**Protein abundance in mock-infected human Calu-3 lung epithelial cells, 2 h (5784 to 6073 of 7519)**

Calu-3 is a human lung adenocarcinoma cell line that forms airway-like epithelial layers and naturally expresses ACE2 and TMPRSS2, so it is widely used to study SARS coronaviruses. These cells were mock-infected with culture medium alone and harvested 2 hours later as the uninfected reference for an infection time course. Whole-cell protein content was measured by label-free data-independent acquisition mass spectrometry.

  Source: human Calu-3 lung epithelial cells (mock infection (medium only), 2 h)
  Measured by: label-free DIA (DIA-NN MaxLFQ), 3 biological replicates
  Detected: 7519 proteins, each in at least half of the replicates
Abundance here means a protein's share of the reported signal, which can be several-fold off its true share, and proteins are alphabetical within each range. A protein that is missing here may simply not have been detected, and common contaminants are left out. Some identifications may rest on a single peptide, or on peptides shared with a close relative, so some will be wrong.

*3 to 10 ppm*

| gene | description |
| --- | --- |
| ABCB1 | ATP-dependent translocase ABCB1 |
| ABHD17C | Alpha/beta hydrolase domain-containing protein 17C |
| ABHD2 | Monoacylglycerol lipase ABHD2 |
| ACE2 | Angiotensin-converting enzyme 2 |
| ACP3 | Prostatic acid phosphatase |
| ACTN2 | Alpha-actinin-2 |
| ACTR6 | Actin-related protein 6 |
| ACVR1 | Activin receptor type-1 |
| ADA | Adenosine deaminase |
| ADAM8 | Disintegrin and metalloproteinase domain-containing protein 8 |
| ADCK1 | AarF domain-containing protein kinase 1 |
| ADCK5 | Uncharacterized aarF domain-containing protein kinase 5 |
| ADPRHL1 | [Protein ADP-ribosylarginine] hydrolase-like protein 1 |
| AFF3 | AF4/FMR2 family member 3 |
| ANAPC10 | Anaphase-promoting complex subunit 10 |
| ANKRD52 | Serine/threonine-protein phosphatase 6 regulatory ankyrin repeat subunit C |
| AP3M2 | AP-3 complex subunit mu-2 |
| AP4M1 | AP-4 complex subunit mu-1 |
| ARG2 | Arginase-2, mitochondrial |
| ATF6 | Cyclic AMP-dependent transcription factor ATF-6 alpha |
| ATN1 | Atrophin-1 |
| ATP11B | Phospholipid-transporting ATPase IF |
| AUH | Methylglutaconyl-CoA hydratase, mitochondrial |
| B3GALNT1 | UDP-GalNAc:beta-1,3-N-acetylgalactosaminyltransferase 1 |
| B3GALT6 | Beta-1,3-galactosyltransferase 6 |
| B3GLCT | Beta-1,3-glucosyltransferase |
| BAZ1A | Bromodomain adjacent to zinc finger domain protein 1A |
| BCL2L15 | Bcl-2-like protein 15 |
| BICDL2 | BICD family-like cargo adapter 2 |
| BIRC2 | Baculoviral IAP repeat-containing protein 2 |
| BRAF | Serine/threonine-protein kinase B-raf |
| C12orf71 | Uncharacterized protein C12orf71 |
| C1orf43 | Protein C1orf43 |
| CACTIN | Splicing factor Cactin |
| CAMK4 | Calcium/calmodulin-dependent protein kinase type IV |
| CAMKMT | Calmodulin-lysine N-methyltransferase |
| CBX8 | Chromobox protein homolog 8 |
| CCDC186 | Coiled-coil domain-containing protein 186 |
| CCND1 | G1/S-specific cyclin-D1 |
| CD320 | CD320 antigen |
| CD82 | CD82 antigen |
| CDC20 | Cell division cycle protein 20 homolog |
| CDC42EP2 | Cdc42 effector protein 2 |
| CDT1 | DNA replication factor Cdt1 |
| CDYL | Chromodomain Y-like protein |
| CENPF | Centromere protein F |
| CFI | Complement factor I |
| CHSY1 | Chondroitin sulfate synthase 1 |
| CHTF18 | Chromosome transmission fidelity protein 18 homolog |
| CIP2A | Protein CIP2A |
| CLSTN1 | Calsyntenin-1 |
| CNKSR1 | Connector enhancer of kinase suppressor of ras 1 |
| COL12A1 | Collagen alpha-1(XII) chain |
| COX8A | Cytochrome c oxidase subunit 8A, mitochondrial |
| CROT | Peroxisomal carnitine O-octanoyltransferase |
| CRPPA | D-ribitol-5-phosphate cytidylyltransferase |
| CRTC1 | CREB-regulated transcription coactivator 1 |
| CRYBG3 | Very large A-kinase anchor protein |
| CSNK1E | Casein kinase I isoform epsilon |
| CSNK1G3 | Casein kinase I isoform gamma-3 |
| CSRP2 | Cysteine and glycine-rich protein 2 |
| CST3 | Cystatin-C |
| CTIF | CBP80/20-dependent translation initiation factor |
| CYP2S1 | Cytochrome P450 2S1 |
| CYTH3 | Cytohesin-3 |
| DCAF5 | DDB1- and CUL4-associated factor 5 |
| DGKQ | Diacylglycerol kinase theta |
| DHRSX | Polyprenol dehydrogenase |
| DHX32 | Putative pre-mRNA-splicing factor ATP-dependent RNA helicase DHX32 |
| DICER1 | Endoribonuclease Dicer |
| DSCC1 | Sister chromatid cohesion protein DCC1 |
| DXO | Decapping and exoribonuclease protein |
| ECHDC2 | Enoyl-CoA hydratase domain-containing protein 2, mitochondrial |
| EFNB1 | Ephrin-B1 |
| EIF2AK3 | Eukaryotic translation initiation factor 2-alpha kinase 3 |
| ELMO2 | Engulfment and cell motility protein 2 |
| ELOVL7 | Very long chain fatty acid elongase 7 |
| EMSY | BRCA2-interacting transcriptional repressor EMSY |
| ENGASE | Cytosolic endo-beta-N-acetylglucosaminidase |
| ETFDH | Electron transfer flavoprotein-ubiquinone oxidoreductase, mitochondrial |
| EXTL2 | Exostosin-like 2 |
| EYA3 | Protein phosphatase EYA3 |
| FAM111A | Serine protease FAM111A |
| FAM120B | Constitutive coactivator of peroxisome proliferator-activated receptor gamma |
| FBLL1 | RNA 2'-O-methyltransferase FBLL1 |
| FBLN1 | Fibulin-1 |
| FBP2 | Fructose-1,6-bisphosphatase isozyme 2 |
| FBRSL1 | Fibrosin-1-like protein |
| FHOD1 | FH1/FH2 domain-containing protein 1 |
| FICD | Protein adenylyltransferase FICD |
| FIGNL1 | Fidgetin-like protein 1 |
| FPGT | Fucose-1-phosphate guanylyltransferase |
| FRMD8 | FERM domain-containing protein 8 |
| FXYD3 | FXYD domain-containing ion transport regulator 3 |
| GABARAP | Gamma-aminobutyric acid receptor-associated protein |
| GALNT6 | Polypeptide N-acetylgalactosaminyltransferase 6 |
| GATAD1 | GATA zinc finger domain-containing protein 1 |
| GINS3 | DNA replication complex GINS protein PSF3 |
| GJB1 | Gap junction beta-1 protein |
| GPNMB | Transmembrane glycoprotein NMB |
| GSTA5 | Glutathione S-transferase A5 |
| GTPBP2 | GTP-binding protein 2 |
| HAUS4 | HAUS augmin-like complex subunit 4 |
| HAUS6 | HAUS augmin-like complex subunit 6 |
| HDAC4 | Histone deacetylase 4 |
| HECTD4 | Probable E3 ubiquitin-protein ligase HECTD4 |
| HELLS | Lymphoid-specific helicase |
| HGF | Hepatocyte growth factor |
| HLA-DMB | HLA class II histocompatibility antigen, DM beta chain |
| HLA-E | HLA class I histocompatibility antigen, alpha chain E |
| HOOK2 | Protein Hook homolog 2 |
| HSPA1L | Heat shock 70 kDa protein 1-like |
| IFRD2 | Interferon-related developmental regulator 2 |
| IFT172 | Intraflagellar transport protein 172 homolog |
| IGFBP7 | Insulin-like growth factor-binding protein 7 |
| IGSF3 | Immunoglobulin superfamily member 3 |
| ILRUN | Protein ILRUN |
| ING2 | Inhibitor of growth protein 2 |
| ING5 | Inhibitor of growth protein 5 |
| INPP4A | Inositol polyphosphate-4-phosphatase type I A |
| INTS15 | Integrator complex subunit 15 |
| ISCA1 | Iron-sulfur cluster assembly 1 homolog, mitochondrial |
| ISG20L2 | Interferon-stimulated 20 kDa exonuclease-like 2 |
| ITGA1 | Integrin alpha-1 |
| ITSN1 | Intersectin-1 |
| JADE2 | E3 ubiquitin-protein ligase Jade-2 |
| JMJD1C | Probable JmjC domain-containing histone demethylation protein 2C |
| KAT2A | Histone acetyltransferase KAT2A |
| KLF16 | Krueppel-like factor 16 |
| KLHL22 | Kelch-like protein 22 |
| KTI12 | Protein KTI12 homolog |
| LAMA1 | Laminin subunit alpha-1 |
| LAMTOR2 | Ragulator complex protein LAMTOR2 |
| LETMD1 | LETM1 domain-containing protein 1 |
| LGSN | Lengsin |
| LIMK2 | LIM domain kinase 2 |
| LMBRD1 | Lysosomal cobalamin transport escort protein LMBD1 |
| LRRC36 | Leucine-rich repeat-containing protein 36 |
| MAP3K20 | Mitogen-activated protein kinase kinase kinase 20 |
| MAP3K4 | Mitogen-activated protein kinase kinase kinase 4 |
| MAP3K7 | Mitogen-activated protein kinase kinase kinase 7 |
| MAU2 | MAU2 chromatid cohesion factor homolog |
| MDK | Midkine |
| MED12 | Mediator of RNA polymerase II transcription subunit 12 |
| MED17 | Mediator of RNA polymerase II transcription subunit 17 |
| MED19 | Mediator of RNA polymerase II transcription subunit 19 |
| MEN1 | Menin |
| METTL18 | Histidine protein methyltransferase 1 homolog |
| MFGE8 | Lactadherin |
| MGAT5 | Alpha-1,6-mannosylglycoprotein 6-beta-N-acetylglucosaminyltransferase A |
| MGMT | Methylated-DNA--protein-cysteine methyltransferase |
| MIB1 | E3 ubiquitin-protein ligase MIB1 |
| MID1IP1 | Mid1-interacting protein 1 |
| MIER1 | Mesoderm induction early response protein 1 |
| MLLT1 | Protein ENL |
| MPP7 | MAGUK p55 subfamily member 7 |
| MTMR4 | Phosphatidylinositol-3,5-bisphosphate 3-phosphatase MTMR4 |
| NAA16 | N-alpha-acetyltransferase 16, NatA auxiliary subunit |
| NCKIPSD | NCK-interacting protein with SH3 domain |
| NCOA6 | Nuclear receptor coactivator 6 |
| NDOR1 | NADPH-dependent diflavin oxidoreductase 1 |
| NDUFAF1 | Complex I intermediate-associated protein 30, mitochondrial |
| NEDD1 | Protein NEDD1 |
| NEK6 | Serine/threonine-protein kinase Nek6 |
| NHS | Actin remodeling regulator NHS |
| NISCH | Nischarin |
| NKTR | NK-tumor recognition protein |
| NMT2 | Glycylpeptide N-tetradecanoyltransferase 2 |
| NOL4L | Nucleolar protein 4-like |
| NPRL3 | GATOR1 complex protein NPRL3 |
| NSMCE3 | Non-structural maintenance of chromosomes element 3 homolog |
| NSRP1 | Nuclear speckle splicing regulatory protein 1 |
| OFD1 | Centriole and centriolar satellite protein OFD1 |
| OSBPL7 | Oxysterol-binding protein-related protein 7 |
| OSGEPL1 | tRNA N6-adenosine threonylcarbamoyltransferase, mitochondrial |
| OSMR | Oncostatin-M-specific receptor subunit beta |
| OTUB2 | Ubiquitin thioesterase OTUB2 |
| PANX1 | Pannexin-1 |
| PARP10 | Protein mono-ADP-ribosyltransferase PARP10 |
| PBX2 | Pre-B-cell leukemia transcription factor 2 |
| PCSK9 | Proprotein convertase subtilisin/kexin type 9 |
| PDCD2 | Programmed cell death protein 2 |
| PEAK1 | Inactive tyrosine-protein kinase PEAK1 |
| PERP | p53 apoptosis effector related to PMP-22 |
| PGCKA1 | PDCD10 and GCKIII kinases-associated protein 1 |
| PHLDB2 | Pleckstrin homology-like domain family B member 2 |
| PIDD1 | p53-induced death domain-containing protein 1 |
| PIK3R2 | Phosphatidylinositol 3-kinase regulatory subunit beta |
| PLSCR3 | Phospholipid scramblase 3 |
| PNKD | Probable thioesterase PNKD |
| PNMA1 | Paraneoplastic antigen Ma1 |
| PNMA2 | Paraneoplastic antigen Ma2 |
| PNPLA8 | Calcium-independent phospholipase A2-gamma |
| POLA2 | DNA polymerase alpha subunit B |
| POLE | DNA polymerase epsilon catalytic subunit A |
| POLR3F | DNA-directed RNA polymerase III subunit RPC6 |
| PRR15L | Proline-rich protein 15-like protein |
| PRSS8 | Prostasin |
| PTPN3 | Tyrosine-protein phosphatase non-receptor type 3 |
| PUS3 | tRNA pseudouridine(38/39) synthase |
| PXDC1 | PX domain-containing protein 1 |
| RAPGEF6 | Rap guanine nucleotide exchange factor 6 |
| RECQL5 | ATP-dependent DNA helicase Q5 |
| REPIN1 | DNA-binding protein REPIN1 |
| RGS10 | Regulator of G-protein signaling 10 |
| RHOF | Rho-related GTP-binding protein RhoF |
| RIC8B | Chaperone Ric-8B |
| RINT1 | RAD50-interacting protein 1 |
| RNASEL | 2-5A-dependent ribonuclease |
| RUFY2 | RUN and FYVE domain-containing protein 2 |
| SBF2 | Myotubularin-related protein 13 |
| SECISBP2L | Selenocysteine insertion sequence-binding protein 2-like |
| SEMA4B | Semaphorin-4B |
| SESN2 | Sestrin-2 |
| SFXN4 | Sideroflexin-4 |
| SLBP | Histone RNA hairpin-binding protein |
| SLC7A6 | Y+L amino acid transporter 2 |
| SLFN14 | Protein SLFN14 |
| SMAGP | Small cell adhesion glycoprotein |
| SMARCD1 | SWI/SNF-related matrix-associated actin-dependent regulator of chromatin subfamily D member 1 |
| SMG7 | Nonsense-mediated mRNA decay factor SMG7 |
| SNAPIN | SNARE-associated protein Snapin |
| SNX14 | Sorting nexin-14 |
| SRBD1 | S1 RNA-binding domain-containing protein 1 |
| STAP2 | Signal-transducing adaptor protein 2 |
| STEAP2 | Metalloreductase STEAP2 |
| STEAP3 | Metalloreductase STEAP3 |
| STEEP1 | STING ER exit protein |
| STK11IP | Serine/threonine-protein kinase 11-interacting protein |
| STK32C | Serine/threonine-protein kinase 32C |
| SYK | Tyrosine-protein kinase SYK |
| SYTL2 | Synaptotagmin-like protein 2 |
| SZRD1 | SUZ RNA-binding domain-containing |
| TACC2 | Transforming acidic coiled-coil-containing protein 2 |
| TADA1 | Transcriptional adapter 1 |
| TADA3 | Transcriptional adapter 3 |
| TAF9 | Transcription initiation factor TFIID subunit 9 |
| TAPT1 | Transmembrane anterior posterior transformation protein 1 homolog |
| TARBP2 | RISC-loading complex subunit TARBP2 |
| TBC1D13 | TBC1 domain family member 13 |
| TBC1D2 | TBC1 domain family member 2A |
| TBCK | TBC domain-containing protein kinase-like protein |
| TCF12 | Transcription factor 12 |
| TDG | G/T mismatch-specific thymine DNA glycosylase |
| TEAD1 | Transcriptional enhancer factor TEF-1 |
| TENT2 | Poly(A) RNA polymerase GLD2 |
| TLE3 | Transducin-like enhancer protein 3 |
| TLE5 | TLE family member 5 |
| TMEM131 | Transmembrane protein 131 |
| TMEM147 | BOS complex subunit TMEM147 |
| TMEM164 | Transmembrane protein 164 |
| TMEM231 | Transmembrane protein 231 |
| TMPRSS4 | Transmembrane protease serine 4 |
| TNFAIP8 | Tumor necrosis factor alpha-induced protein 8 |
| TNRC18 | Trinucleotide repeat-containing gene 18 protein |
| TOB1 | Protein Tob1 |
| TOM1L2 | TOM1-like protein 2 |
| TOPBP1 | DNA topoisomerase 2-binding protein 1 |
| TPRG1L | Tumor protein p63-regulated gene 1-like protein |
| TRPM4 | Transient receptor potential cation channel subfamily M member 4 |
| TRUB2 | Pseudouridylate synthase TRUB2, mitochondrial |
| TSEN54 | tRNA-splicing endonuclease subunit Sen54 |
| TUT1 | Speckle targeted PIP5K1A-regulated poly(A) polymerase |
| TXNL4B | Thioredoxin-like protein 4B |
| TYMS | Thymidylate synthase |
| UAP1L1 | UDP-N-acetylhexosamine pyrophosphorylase-like protein 1 |
| UBA7 | Ubiquitin-like modifier-activating enzyme 7 |
| UBR3 | E3 ubiquitin-protein ligase UBR3 |
| UGT1A1 | UDP-glucuronosyltransferase 1A1 |
| UGT8 | 2-hydroxyacylsphingosine 1-beta-galactosyltransferase |
| UMAD1 | UBAP1-MVB12-associated (UMA)-domain containing protein 1 |
| UNK | RING finger protein unkempt homolog |
| UPRT | Uracil phosphoribosyltransferase homolog |
| URGCP | Up-regulator of cell proliferation |
| VPS35L | VPS35 endosomal protein-sorting factor-like |
| VTCN1 | V-set domain-containing T-cell activation inhibitor 1 |
| WDR59 | GATOR2 complex protein WDR59 |
| WEE1 | Wee1-like protein kinase |
| WNK2 | Serine/threonine-protein kinase WNK2 |
| WWOX | WW domain-containing oxidoreductase |
| XPC | DNA repair protein complementing XP-C cells |
| ZC3H13 | Zinc finger CCCH domain-containing protein 13 |
| ZCCHC17 | Zinc finger CCHC domain-containing protein 17 |
| ZCCHC9 | Zinc finger CCHC domain-containing protein 9 |
| ZCRB1 | Zinc finger CCHC-type and RNA-binding motif-containing protein 1 |
| ZDHHC17 | Palmitoyltransferase ZDHHC17 |
| ZDHHC21 | Palmitoyltransferase ZDHHC21 |
| ZFP36L1 | mRNA decay activator protein ZFP36L1 |
| ZNF143 | Zinc finger protein 143 |
| ZNF283 | Zinc finger protein 283 |